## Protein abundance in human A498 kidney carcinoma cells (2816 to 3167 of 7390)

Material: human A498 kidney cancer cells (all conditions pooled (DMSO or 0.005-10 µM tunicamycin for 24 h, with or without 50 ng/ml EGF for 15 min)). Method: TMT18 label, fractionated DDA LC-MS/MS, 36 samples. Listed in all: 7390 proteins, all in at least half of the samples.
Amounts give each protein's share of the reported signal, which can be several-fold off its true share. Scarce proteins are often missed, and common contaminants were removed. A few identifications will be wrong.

gene name,amount (ppm)
KIF23,71
NUP37,71
MAP7D3,71
ATG7,71
SARS2,71
PPFIA1,71
ABLIM3,71
CHMP2B,70
CDC27,70
SLAIN2,70
LRCH3,70
CCS,70
FAM50A,70
AKAP8L,70
RFC2,70
TNRC6B,70
EMC7,70
MCFD2,70
TRUB1,70
RPL37,70
GOLM2,70
RPRD2,70
ATG3,70
FN3KRP,70
VAMP3,70
PPCS,70
DNAJC19,70
ECHDC1,70
DCLK2,70
TSTD1,70
ELMOD2,70
NIPSNAP3A,70
C11orf54,70
FARSA,69
NELFA,69
VPS33A,69
FASTKD2,69
COPZ2,69
PMVK,69
SETX,69
GNL1,69
MRPL3,69
THOC3,69
LEMD2,69
ZNF646,69
EIF2B2,69
LYPLA1,69
BOLA2,69
HEATR3,69
NRBP2,69
UBE2G1,69
CDKN2AIP,69
AARSD1,69
HMBS,69
ZMYM3,69
CIAO1,68
DENND10/DENND10P1,68
MTPAP,68
SOAT1,68
YY1,68
CMC4,68
CD81,68
AKR7A2,68
C9orf78,68
CHP1,68
CLYBL,68
NDUFA5,68
MAP2K3,68
TTI2,68
PNKP,68
RAB1B,68
RFC1,68
NSUN5,68
ANKLE2,68
PPP4R3A,68
ACAT2,68
IRGQ,68
ABTB3,68
BAX,68
GPC6,68
PDCD10,68
CUTA,68
TOR1AIP2,68
GRIPAP1,68
HEXA,67
DIP2A,67
CNOT9,67
LBR,67
TATDN1,67
ELMO2,67
WDR18,67
NAGA,67
MID1,67
CDC16,67
SNAP29,67
KLHL7,67
SLMAP,67
RELA,67
CTH,67
EXOSC8,67
HDAC2,67
TFB2M,67
FAHD1,67
NOL8,67
MRPL19,67
POLR3A,67
STRN4,67
BPHL,67
B4GALT1,67
DUT,67
DLGAP4,67
CYB5A,67
GYG1,66
XRCC4,66
ERGIC3,66
NOTCH2,66
AAR2,66
PHKA2,66
STX5,66
UBE2V2,66
PRPF38B,66
ACBD5,66
MEMO1,66
WASH3P/WASH2P/WASHC1/…,66
PIGS,66
PRCC,66
NCDN,66
GMPPB,66
ABRAXAS2,66
FDFT1,66
PGP,66
TCP11L1,66
AAGAB,66
SNRPD1,66
MAP2K6,66
AAAS,66
YAP1,66
DIMT1,66
NIFK,65
ZHX2,65
SMNDC1,65
HSPA13,65
ORC3,65
TIMM9,65
FKBP11,65
RABEP2,65
GPX8,65
VAMP7,65
RXRA,65
TNPO2,65
GTF2E1,65
YTHDC1,65
RBM19,65
PTRH2,65
IPO13,65
GMDS,65
NIPSNAP2,65
RCL1,65
FNBP1,65
ERCC3,65
COL18A1,65
PRKAG2,65
NBEA,65
SMPD4,65
MRPL24,65
TMX1,64
MLH1,64
PDLIM3,64
SETD3,64
RPL22,64
ATAD1,64
NELFE,64
MSTO1,64
ENDOG,64
CD46,64
TMED4,64
LOX,64
MRPS31,64
FKBP7,64
NDUFS8,64
MAP2K4,64
HAT1,64
RPF2,64
MRPL16,64
BRD2,64
SCAF11,64
GGPS1,64
ZPR1,64
NT5C,64
TTC4,63
UNK,63
NOSIP,63
NUDT19,63
NFU1,63
AP2S1,63
ADPGK,63
REPS1,63
SPRYD7,63
TBC1D22A,63
QDPR,63
SPC25,63
RAB13,63
MMAB,63
SCRN2,63
PTPN6,63
ASCC2,63
MAPKAPK2,63
LRRFIP2,63
ESF1,63
DNAAF10,63
RHBDF2,63
MCM3AP,63
ZNFX1,63
MRPS28,63
TAX1BP3,62
SNRPD3,62
ATM,62
SPAG5,62
GOLPH3L,62
DCXR,62
PDE4DIP,62
CFI,62
PATL1,62
ARHGEF40,62
VPS25,62
CNOT2,62
RFTN1,62
SP3,62
GTF2E2,62
SEMA4B,62
TAOK3,62
TCEAL4,62
CHMP4A,62
APPL1,62
POLR2C,62
ACBD6,62
ZC3HAV1L,62
MAP4K5,62
LZTFL1,62
PPP1R21,62
IDH3G,62
DNAJC9,62
WDR26,62
COMMD9,61
MX1,61
AIP,61
DDX10,61
MRPL47,61
COPS8,61
CASC3,61
PHKG2,61
ZNF592,61
VPS33B,61
MPP1,61
RHOA,61
C11orf68,61
NCS1,61
TXLNG,61
TRA2A,61
PALM,61
EXOSC3,61
PALS1,61
MRRF,61
PURA,61
CCNT1,61
OXA1L,61
TXNDC9,61
C8orf82,60
EMC2,60
UBXN6,60
ZMYND11,60
ASCC1,60
ARHGEF12,60
DTX3L,60
NT5DC1,60
ZC3H11A,60
SYNRG,60
ERI3,60
NARS2,60
COX6C,60
TERF2IP,60
GHDC,60
DHX57,60
AP1S1,60
ADGRE5,60
SEC61B,60
TAPBP,60
DPF2,60
DENND1A,60
CLPP,60
PRKD2,60
DCK,60
PNMA2,60
H1-10,60
SREK1,60
MAP3K2,60
TFIP11,60
LEMD3,60
ATP2B1,59
SLC39A11,59
PARVB,59
TRNT1,59
ENO2,59
MRPL40,59
ISY1,59
TRIM33,59
SULT1A4/SULT1A3,59
MRPL17,59
CASP3,59
TOM1L1,59
SNRPC,59
PYCR3,59
POLR1G,59
MRPS35,59
RBM3,59
FLAD1,59
PRPS2,59
URI1,59
FUCA2,59
UBR3,59
MMTAG2,59
NCBP2,59
MRPL58,59
NEDD8,59
LYPLAL1,59
TUBGCP2,59
PLPBP,59
SLC16A1,59
PLD2,58
PPP2R5E,58
CDK7,58
IKBKB,58
UBA5,58
EXOSC1,58
OSTF1,58
ZNF148,58
CEP131,58
ERCC6L,58
MCAT,58
RAB32,58
CERS2,58
BRD3,58
NUP58,58
LPXN,58
FAM107B,58
PPP4C,58
CASKIN2,58
CDK6,58
CBFB,58
IVD,58
IMP4,58
SBF1,58